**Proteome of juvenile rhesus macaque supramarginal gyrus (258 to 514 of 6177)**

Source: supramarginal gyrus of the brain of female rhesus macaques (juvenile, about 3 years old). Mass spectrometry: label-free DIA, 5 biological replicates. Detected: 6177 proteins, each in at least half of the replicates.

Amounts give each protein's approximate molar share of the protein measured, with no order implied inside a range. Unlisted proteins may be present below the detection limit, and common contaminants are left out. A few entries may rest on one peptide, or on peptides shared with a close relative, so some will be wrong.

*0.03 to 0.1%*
A0A1D5Q0T7; A0A1D5Q284; A0A1D5Q2R6 (Purine rich element binding protein A); A0A1D5Q690; A0A1D5QEI2; A0A1D5QET0; A0A1D5QUF4; A0A1D5QYW6; A0A1D5R187; A0A1D5R544; A0A1D5RF14; A0A1I7Q468; ABAT (4-aminobutyrate aminotransferase); ACAT1 (Acetyl-CoA acetyltransferase, mitochondrial); ACTA1 (Actin, cytoplasmic 1); ADD1 (Alpha-adducin); AK5 (Adenylate kinase isoenzyme 5); ALDH2 (aldehyde dehydrogenase (NAD(+))); ANXA5 (Annexin); AP1B1 (AP complex subunit beta); AP2A1 (AP-2 complex subunit alpha); AP2A2 (AP-2 complex subunit alpha); ARPC4 (Actin-related protein 2/3 complex subunit 4); ATP1B2 (Sodium/potassium-transporting ATPase subunit beta); ATP5E (ATP synthase F1 subunit epsilon); ATP5F1 (ATP synthase subunit b).
ATP5I (ATP synthase F(0) complex subunit e, mitochondrial); ATP6AP1 (ATPase H+ transporting accessory protein 1); ATP6V1E1 (ATPase H+ transporting V1 subunit E1); ATP8B3 (Phospholipid-transporting ATPase); BIN1 (Bridging integrator 1); C10orf116 (Adipose specific 2); C14H11orf91 (CD59 glycoprotein); CALR (Calreticulin); CAND1 (Cullin associated and neddylation dissociated 1); CAPZA2 (F-actin-capping protein subunit alpha); CAPZB (F-actin-capping protein subunit beta); CBR1 (Carbonyl reductase (NADPH)); CCT3 (T-complex protein 1 subunit gamma); CCT8 (T-complex protein 1 subunit theta); CD200 (OX-2 membrane glycoprotein); CDC42 (Cell division control protein 42 homolog); CDO1 (Cysteine dioxygenase); CKM (Creatine kinase M-type); CNRIP1 (CB1 cannabinoid receptor-interacting protein 1); CORO1A (Coronin); CPLX2 (Complexin-2); CRYM (Ketimine reductase mu-crystallin); CSTB (Cystatin-B); CTBP1 (C-terminal-binding protein 1); CTTN (Src substrate cortactin); CYC1 (Cytochrome c1, heme protein, mitochondrial).
CYFIP2 (Cytoplasmic FMR1-interacting protein); DLD (Dihydrolipoyl dehydrogenase); DLST (Dihydrolipoyllysine-residue succinyltransferase component of 2-oxoglutarate dehydrogenase complex, mitochondrial); DNAJC5 (DnaJ homolog subfamily C member 5); DNM1L (Dynamin-1-like protein); DPP6 (A-type potassium channel modulatory protein DPP6); EGK_00164 (palmitoyl-CoA hydrolase); EGK_03076 (Xaa-Pro aminopeptidase 3); EGK_06080 (Reticulon); EGK_06692 (Microtubule associated protein 6); EGK_07584 (Transitional endoplasmic reticulum ATPase); EGK_08570 (Dynein light chain); EGK_09812 (Basigin); EGK_10043 (small monomeric GTPase); EGK_10092 (Intercellular adhesion molecule 5); EGK_10814 (Calx-beta domain-containing protein); EGK_11064 (Synaptotagmin-5); EGK_16033 (Ankyrin-2); EGK_16567 (Microtubule-associated protein 1B); EGK_21185 (NAD(P) transhydrogenase, mitochondrial); F1D884 (Anti-quaternary epitope monoclonal antibody heavy chain); F6RUX2; F6TLV2; F6YYC4; F7FLE8; F7G580.
F7H1H7; F7HEQ3; G7N6T5; GLO1 (Lactoylglutathione lyase); GLS (glutaminase); GNAI1 (Guanine nucleotide-binding protein G(i) subunit alpha-1); GNG3 (Guanine nucleotide-binding protein subunit gamma); GPM6B (Glycoprotein M6B); GSTM5 (Glutathione S-transferase); H1-4 (H1.4 linker histone, cluster member); H2AC21 (Histone H2A); H9FVN2; H9FX64; H9Z620; HAPLN1 (Hyaluronan and proteoglycan link protein 1); HNRNPD (Heterogeneous nuclear ribonucleoprotein D0); HNRNPH1 (Heteroous nuclear ribonucleoprotein H1); HPRT1 (Hypoxanthine phosphoribosyltransferase); HSPB1 (Heat shock protein beta-1); I0FIM4; I2CUK8; I2CUW4; IDH3G (Isocitrate dehydrogenase [NAD] subunit, mitochondrial); IFITM10 (Cathepsin D); IGSF8 (Immunoglobulin superfamily member 8); KIAA1045 (PHD finger protein 24).
KRAS (small monomeric GTPase); LANCL1 (Glutathione S-transferase LANCL1); LASP1 (LIM and SH3 domain protein 1); LOC708660 (Ubiquinol-cytochrome c reductase hinge protein); LOC714001 (Histone H2B); LOC715954 (Ig-like domain-containing protein); MAG (Myelin-associated glycoprotein); MAOB (Amine oxidase); MAPK3 (Mitogen-activated protein kinase); MAPRE3 (Microtubule-associated protein RP/EB family member 3); MEIOC (Meiosis specific with coiled-coil domain); NAPG (Gamma-soluble NSF attachment protein); NCAM2 (Neural cell adhesion molecule 2); NCAN (Neurocan core protein); NCDN (Neurochondrin); NDUFA10 (NADH dehydrogenase [ubiquinone] 1 alpha subcomplex subunit 10, mitochondrial); NDUFA13 (NADH dehydrogenase [ubiquinone] 1 alpha subcomplex subunit 13); NDUFA2 (NADH dehydrogenase [ubiquinone] 1 alpha subcomplex subunit 2); NDUFA5 (NADH dehydrogenase [ubiquinone] 1 alpha subcomplex subunit 5); NDUFA9 (NADH dehydrogenase [ubiquinone] 1 alpha subcomplex subunit 9, mitochondrial); NDUFB10 (NADH dehydrogenase [ubiquinone] 1 beta subcomplex subunit 10); NDUFS2 (NADH dehydrogenase [ubiquinone] iron-sulfur protein 2, mitochondrial); NDUFS5 (NADH dehydrogenase [ubiquinone] iron-sulfur protein 5); NDUFV2 (NADH dehydrogenase [ubiquinone] flavoprotein 2, mitochondrial); NECAP1 (Adaptin ear-binding coat-associated protein 1); OMG (Oligodendrocyte-myelin glycoprotein).
OPCML (Opioid binding protein/cell adhesion molecule like); OXCT1 (Succinyl-CoA:3-ketoacid-coenzyme A transferase); PALM (Paralemmin-1); PCBP1 (Poly(rC)-binding protein 1); PCBP2 (Poly(rC) binding protein 2); PDIA3 (Protein disulfide-isomerase); PFKP (ATP-dependent 6-phosphofructokinase); PFN1 (Profilin); PFN2 (Profilin); PHYHIP (Phytanoyl-CoA hydroxylase-interacting protein); PHYHIPL (Phytanoyl-CoA 2-hydroxylase interacting protein like); PLCB1 (1-phosphatidylinositol 4,5-bisphosphate phosphodiesterase); PLEC (Plectin); PPP2R1A (Protein phosphatase 2 scaffold subunit Aalpha); PRDX1 (Peroxiredoxin-1); PRDX3 (Thioredoxin-dependent peroxide reductase, mitochondrial); PRRT2 (Proline rich transmembrane protein 2); PTGES3 (Prostaglandin E synthase 3); PTMS (Parathymosin); PTPA (Serine/threonine-protein phosphatase 2A activator); PYGB (Alpha-1,4 glucan phosphorylase); Q4FZ96 (Reticulon); QDPR (Dihydropteridine reductase); RAB13 (Ras-related protein Rab-13); RAB35 (Ras-related protein Rab-35); RHOA (Ras homolog family member A).
RHOB (Rho-related GTP-binding protein RhoB); RPH3A (Rabphilin-3A); RTN1 (Reticulon); SCAMP5 (Secretory carrier-associated membrane protein); SDHA (Succinate dehydrogenase [ubiquinone] flavoprotein subunit, mitochondrial); SEPTIN4 (Septin 4); SFXN1 (Sidoreflexin); SH3GL2 (SH3 domain containing GRB2 like 2, endophilin A1); SLC17A6 (Solute carrier family 17 member 6); SLC25A12 (Calcium-binding mitochondrial carrier protein Aralar1); SLC25A22 (Mitochondrial glutamate carrier 1); SRI (Sorcin); SUCLG1 (Succinate--CoA ligase [ADP/GDP-forming] subunit alpha, mitochondrial); SV2B (Synaptic vesicle glycoprotein 2B); SYNPO (Synaptopodin isoform B); TKT (Transketolase); UBA1 (Ubiquitin-like modifier-activating enzyme 1); VIM (Vimentin); WDR1 (WD repeat-containing protein 1).

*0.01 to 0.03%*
A0A1D5Q3P3; A0A1D5Q473; A0A1D5Q4P4; A0A1D5Q782; A0A1D5Q9M8; A0A1D5QFW0; A0A1D5QJG0; A0A1D5QMU7; A0A1D5QNQ0; A0A1D5QT60; A0A1D5QTA7; A0A1D5QTJ0; A0A1D5QUZ8; A0A1D5QV72.
A0A1D5QW22; A0A1D5R5B2; A0A1D5R999; A0A1D5RED3; A0A1D5RKZ4; APOE (Apolipoprotein E); ARPC1A (Actin-related protein 2/3 complex subunit); ARPC3 (Actin-related protein 2/3 complex subunit 3); ATP5MF (Pentatricopeptide repeat-containing protein 1, mitochondrial); ATP6V1D (V-type proton ATPase subunit D); ATP8 (ATP synthase complex subunit 8); CADM3 (Cell adhesion molecule 3); CALCOCO1 (Calcium-binding and coiled-coil domain-containing protein 1); CYRIB (CYFIP related Rac1 interactor B).
DCLK1 (Serine/threonine-protein kinase DCLK1); DCTN2 (Dynactin subunit 2); DLG2 (Discs large MAGUK scaffold protein 2); DLG4 (Disks large homolog 4); DPEP2 (Dipeptidase); EEF2 (Elongation factor 2); EGK_01062 (Adenosylhomocysteinase); EGK_02692 (Actin-depolymerizing factor); EGK_08060 (Mitochondrial 2-oxoglutarate/malate carrier protein); EGK_13188 (Protein KNP-I); EGK_13229 (Brain-specific antigen PCP-4); EPB41L1 (Erythrocyte membrane protein band 4.1 like 1); ESD (S-formylglutathione hydrolase); ETFB (Electron transfer flavoprotein subunit beta).
F6TVL9; F6U045; F6WRZ0; F7G7H4; F7HKB4; FABP3 (Fatty acid binding protein 3); FKBP1A (peptidylprolyl isomerase); HAGH (Hydroxyacylglutathione hydrolase, mitochondrial); HNRNPU (Heterogeneous nuclear ribonucleoprotein U); IMMT (MICOS complex subunit MIC60); KATNAL2 (Katanin p60 ATPase-containing subunit A-like 2); LIN7A (Protein lin-7 homolog); LY6H (Lymphocyte antigen 6H); MAP6 (Microtubule-associated protein 6 isoform 2).
MYL6 (Myosin light polypeptide 6); NAPA (Alpha-soluble NSF attachment protein); NCKAP1 (Nck-associated protein 1); NEFH (Uncharacterized protein); NIPSNAP1 (Nipsnap homolog 1); NPEPPS (Aminopeptidase); NRCAM (Neuronal cell adhesion molecule); OGDH (2-oxoglutarate dehydrogenase complex component E1); PAFAH1B1 (Platelet-activating factor acetylhydrolase IB subunit alpha); PAK1 (non-specific serine/threonine protein kinase); PRKCG (Protein kinase C); PSAT1 (Phosphoserine aminotransferase); RAB7A (Ras-related protein Rab-7a); RDX (Radixin).
RTN3 (Reticulon); SCRN1 (Secernin-1 isoform a); SFXN3 (Sidoreflexin); SGIP1 (SH3-containing GRB2-like protein 3-interacting protein 1); SLC12A5 (Solute carrier family 12 member 5); STMN2 (Stathmin); TMEM65 (Transmembrane protein 65); TMOD2 (Tropomodulin 2); TOMM20 (Mitochondrial import receptor subunit TOM20 homolog); UBE2D1 (CDGSH iron-sulfur domain-containing protein 1); VAPA (Vesicle-associated membrane protein-associated protein A); VCAN (Versican core protein).